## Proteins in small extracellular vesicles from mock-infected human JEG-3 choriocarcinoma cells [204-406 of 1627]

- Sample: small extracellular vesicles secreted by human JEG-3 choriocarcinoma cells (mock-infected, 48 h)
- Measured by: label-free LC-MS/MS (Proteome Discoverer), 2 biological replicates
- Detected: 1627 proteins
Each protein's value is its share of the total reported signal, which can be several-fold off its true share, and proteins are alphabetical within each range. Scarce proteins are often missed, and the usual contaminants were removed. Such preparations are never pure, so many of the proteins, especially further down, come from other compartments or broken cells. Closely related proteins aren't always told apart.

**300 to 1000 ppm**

| symbol | accession | annotated in |
| --- | --- | --- |
| A0A1W2PNV4 | A0A1W2PNV4 |  |
| AAK1 | A0A096LP25 |  |
| AARS1 | A0A6Q8PFY2 |  |
| ACP1 | P24666 | cytoplasm |
| ACTR3 | P61158 | cytoplasm and cytoskeleton |
| ADAMTSL4 | Q6UY14 | secreted and extracellular space |
| AHNAK | Q09666 | nucleus |
| ALDH7A1 | A0A1B0GTG2 |  |
| AMY1A | P0DUB6 | secreted |
| ANXA2 | P07355 | secreted and extracellular space |
| APEX1 | P27695 | nucleus and nucleolus |
| ARHGDIA | P52565 | cytoplasm |
| ARPC2 | O15144 | cytoplasm and cytoskeleton |
| ATP6AP1 | Q15904 | endoplasmic reticulum and cytoplasmic vesicle |
| ATP6AP2 | A0A1B0GVW0 |  |
| BCAM | A0A087WXM8 |  |
| CA2 | P00918 | cytoplasm and cell membrane |
| CACYBP | Q9HB71 | nucleus and cytoplasm |
| CALM3 | P0DP25 | cytoplasm and cytoskeleton |
| CAP1 | Q01518 | cell membrane |
| CBX3 | Q13185 | nucleus |
| CCT3 | P49368 | cytoplasm |
| CCT5 | P48643 | cytoplasm and cytoskeleton |
| CCT7 | Q99832 | cytoplasm |
| CCT8 | P50990 | cytoplasm and cytoskeleton |
| CD55 | H7BY55 |  |
| CLEC3B | E9PHK0 |  |
| CLIC1 | O00299 | nucleus and cytoplasm |
| CLIC4 | Q9Y696 | cytoplasm and cytoskeleton |
| CLTC | A0A087WVQ6 |  |
| CNDP2 | Q96KP4 | cytoplasm |
| COL12A1 | Q99715 | secreted and extracellular space |
| COL4A1 | P02462 | secreted and extracellular space |
| COL9A3 | Q14050 | secreted and extracellular space |
| COMP | P49747 | secreted and extracellular space |
| CTPS1 | P17812 | cytoplasm and cytosol |
| CTSA | P10619 | lysosome |
| CTSB | P07858 | lysosome and melanosome |
| CYRIB | Q9NUQ9 | membrane and mitochondrion |
| DAB2 | P98082 | cytoplasm and cytoplasmic vesicle |
| DDB1 | Q16531 | cytoplasm and nucleus |
| DDX17 | A0A5H1ZRQ2 |  |
| DHX9 | Q08211 | nucleus and nucleoplasm |
| DIAPH1 | O60610 | cell membrane and cell projection |
| DNAJB11 | Q9UBS4 | endoplasmic reticulum |
| DNM1L | O00429 | cytoplasm and cytosol |
| DSTN | P60981 |  |
| DUT | P33316 | nucleus and mitochondrion |
| DYNC1H1 | A0A7P0T9C4 |  |
| EEF1B2 | P24534 |  |
| EEF1D | P29692 | nucleus |
| EIF2B1 | Q14232 | cytoplasm and cytosol |
| EIF2S1 | P05198 | cytoplasm and stress granule |
| EIF3B | P55884 | cytoplasm and stress granule |
| EIF4G1 | E7EX73 |  |
| ERAP1 | Q9NZ08 | endoplasmic reticulum |
| ERP29 | P30040 | endoplasmic reticulum and melanosome |
| ERP44 | Q9BS26 | endoplasmic reticulum |
| ERVH48-1 | M5A8F1 | secreted |
| ETF1 | B7Z7P8 |  |
| EXTL2 | Q9UBQ6 | endoplasmic reticulum and secreted |
| FAT2 | Q9NYQ8 | cell membrane and cell junction |
| FDPS | P14324 | cytoplasm |
| FSTL3 | O95633 | secreted and nucleus |
| FUBP1 | Q96AE4 | nucleus |
| G3BP1 | Q13283 | cytoplasm and cytosol |
| GBA1 | P04062 | lysosome |
| GGH | Q92820 | secreted and extracellular space |
| GLRX3 | O76003 | cytoplasm and cytosol |
| GPC1 | P35052 | cell membrane and endosome |
| GRN | P28799 | secreted and lysosome |
| H1-4 | P10412 | nucleus and chromosome |
| H2AC1 | Q96QV6 | nucleus and chromosome |
| H2BC18 | Q5QNW6 | nucleus and chromosome |
| H3C15 | Q71DI3 | nucleus and chromosome |
| HAPLN1 | P10915 | secreted and extracellular space |
| HDGF | P51858 | nucleus and cytoplasm |
| HEXB | P07686 | lysosome and cytoplasmic vesicle |
| HINT1 | P49773 | cytoplasm and nucleus |
| HMGB1 | Q5T7C4 |  |
| HMGCS1 | Q01581 | cytoplasm |
| HNRNPD | H0Y8G5 |  |
| HNRNPF | P52597 | nucleus and nucleoplasm |
| HNRNPU | Q00839 | nucleus and chromosome |
| HSPG2 | P98160 | secreted and extracellular space |
| HSPH1 | Q92598 | cytoplasm |
| IDH1 | O75874 | cytoplasm and cytosol |
| IGF2R | P11717 | Golgi and endosome membrane |
| ILF2 | B4DY09 |  |
| ILF3 | Q12906 | nucleus and nucleolus |
| IPO5 | O00410 | cytoplasm and nucleus |
| IPO7 | O95373 | cytoplasm and nucleus |
| ISOC1 | Q96CN7 |  |
| ISYNA1 | Q9NPH2 | cytoplasm |
| ITM2B | A0A3B3IUC0 |  |
| JCHAIN | D6RHJ6 |  |
| JUP | P14923 | cell junction and adherens junction |
| KPNA2 | P52292 | cytoplasm and nucleus |
| KRT7 | P08729 | cytoplasm |
| LGMN | Q99538 | lysosome |
| LIN28B | A0A1B0GVD3 |  |
| LMNB1 | P20700 | nucleus |
| LOC127814297 | U3KPZ7 |  |
| LUM | P51884 | secreted and extracellular space |
| MAPRE1 | Q15691 | cytoplasm and cytoskeleton |
| MDH1 | A0A5K1VW95 |  |
| MDH2 | P40926 | mitochondrion |
| MTAP | Q13126 | cytoplasm and nucleus |
| MXRA8 | Q9BRK3 | cell membrane and cell junction |
| MYH9 | P35579 | cytoplasm and cytoskeleton |
| MYL6 | B7Z6Z4 |  |
| NACA | H0YHX9 |  |
| NAMPT | A0A7P0T9I9 |  |
| NAPA | P54920 | cell membrane |
| NASP | P49321 | cytoplasm and nucleus |
| NEU1 | Q99519 | lysosome and cell membrane |
| NIBAN2 | Q96TA1 | cytoplasm and cytosol |
| NID1 | P14543 | secreted and extracellular space |
| NLRP2 | Q9NX02 | cytoplasm |
| NME1 | P15531 | cytoplasm and nucleus |
| PCBP2 | Q15366 | nucleus and cytoplasm |
| PCMT1 | P22061 | cytoplasm and cytosol |
| PDCD6IP | Q8WUM4 | cytoplasm and cytosol |
| PEAK1 | Q9H792 | cytoplasm and cytoskeleton |
| PFKP | Q01813 | cytoplasm |
| PGF | G3XA84 |  |
| PGM1 | P36871 | cytoplasm |
| PHGDH | O43175 |  |
| PLTP | P55058 | secreted and nucleus |
| PPA1 | Q15181 | cytoplasm |
| PRDX2 | P32119 | cytoplasm |
| PRDX5 | P30044 | mitochondrion and cytoplasm |
| PRMT1 | E9PKG1 |  |
| PRPF19 | Q9UMS4 | nucleus and nucleoplasm |
| PSAT1 | Q9Y617 |  |
| PSMA2 | P25787 | cytoplasm and nucleus |
| PSMA4 | P25789 | cytoplasm and nucleus |
| PSMA7 | O14818 | cytoplasm and nucleus |
| PSMB1 | P20618 | cytoplasm and nucleus |
| PSMB5 | P28074 | cytoplasm and nucleus |
| PSMB7 | Q99436 | cytoplasm and nucleus |
| PSMC4 | P43686 | cytoplasm and nucleus |
| PSMD3 | O43242 |  |
| PTPRF | P10586 | membrane |
| QPRT | Q15274 |  |
| RARS1 | P54136 | cytoplasm and cytosol |
| RBBP4 | Q09028 | nucleus and chromosome |
| RBMX | H3BT71 |  |
| RCC2 | Q9P258 | nucleus and nucleolus |
| RCOR1 | Q9UKL0 | nucleus |
| RDX | A0A2R8Y5S7 |  |
| RIPOR1 | H3BP86 |  |
| RPL10A | P62906 | cytoplasm |
| RPL12 | P30050 | cytoplasm |
| RPL13 | P26373 | cytoplasm |
| RPLP1 | P05386 |  |
| RPS12 | P25398 | cytoplasm and nucleus |
| RPS27A | P62979 | cytoplasm and nucleus |
| RPS3 | P23396 | cytoplasm and nucleus |
| RPSA | P08865 | cell membrane and cytoplasm |
| S100P | P25815 | nucleus and cytoplasm |
| SARS1 | Q5T5C7 |  |
| SEPTIN2 | Q15019 | cytoplasm and cytoskeleton |
| SERBP1 | Q8NC51 | cytoplasm and nucleus |
| SFPQ | P23246 | nucleus and cytoplasm |
| SGTA | A0A7I2V5Z3 |  |
| SIL1 | Q9H173 | endoplasmic reticulum |
| SLC3A2 | F5GZS6 |  |
| SMC3 | Q9UQE7 | nucleus and chromosome |
| SNX2 | O60749 | early endosome membrane and cell projection |
| SPINT1 | O43278 | secreted and cytoplasm |
| SQSTM1 | Q13501 | cytoplasmic vesicle and autophagosome |
| ST13 | P50502 | cytoplasm |
| STAT1 | A0A669KB52 |  |
| SYNPO | Q8N3V7 | cytoplasm and cytoskeleton |
| TCOF1 | Q13428 | nucleus and nucleolus |
| THBS1 | P07996 | secreted and cell surface |
| TIGAR | Q9NQ88 | cytoplasm and nucleus |
| TIMP2 | P16035 | secreted |
| TINAGL1 | Q9GZM7 | secreted |
| TNPO1 | Q92973 | cytoplasm and nucleus |
| TPM1 | P09493 | cytoplasm and cytoskeleton |
| TPM4 | P67936 | cytoplasm and cytoskeleton |
| TPP1 | O14773 | lysosome and melanosome |
| TRIM28 | Q13263 | nucleus |
| TUBA4A | P68366 | cytoplasm and cytoskeleton |
| TXNRD1 | Q16881 | cytoplasm and nucleus |
| U2AF2 | P26368 | nucleus |
| UGDH | O60701 |  |
| USP14 | P54578 | cytoplasm and cell membrane |
| VARS1 | P26640 |  |
| VASP | P50552 | cytoplasm and cytoskeleton |
| VAT1 | Q99536 | cytoplasm and mitochondrion |
| VAV2 | P52735 |  |
| VPS35 | Q96QK1 | cytoplasm and membrane |
| VWA1 | Q6PCB0 | secreted and extracellular space |
| WDR1 | O75083 | cytoplasm and cytoskeleton |
| XRCC5 | P13010 | nucleus and nucleolus |
| XRCC6 | B1AHC9 |  |
| YWHAG | P61981 | cytoplasm and cytosol |
| YWHAH | Q04917 |  |

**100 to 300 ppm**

| symbol | accession |
| --- | --- |
| BTF3 | A0A7I2YQL2 |
| HNRNPR | O43390 |